**Disintegrin and metalloproteinase domain-containing protein 32 (Adam32) in Mus musculus**

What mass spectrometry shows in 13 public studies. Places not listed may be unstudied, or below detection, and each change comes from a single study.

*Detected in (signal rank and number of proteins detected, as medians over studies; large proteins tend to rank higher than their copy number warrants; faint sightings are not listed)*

- sperm [rank 730 of 4200 (3 studies, 540 to 1700)]
- round spermatids [rank 1500 of 6100 (2 studies, 1400 to 1600)]
- testis [rank 1500 of 5200 (7 studies, 780 to 2200)]

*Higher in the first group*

- early pachytene vs zygotene spermatocytes [sorted male germ cells from mouse testis]: 2.1-fold (n=3)
- early diplotene vs late pachytene spermatocytes [sorted male germ cells from mouse testis]: 1.7-fold (n=3)

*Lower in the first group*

- human aromatase overexpression (AROM+) vs wild type [testis of 11-month-old male mice]: 3.2-fold (n=3)
- Mov10l1 conditional knockout vs littermate control [testes of adult mice]: 2.9-fold (n=5)
- NHWD870 (4 mg/kg, 3 weeks) vs untreated [testis of six-week-old male C57 mice]: 1.5-fold (n=3)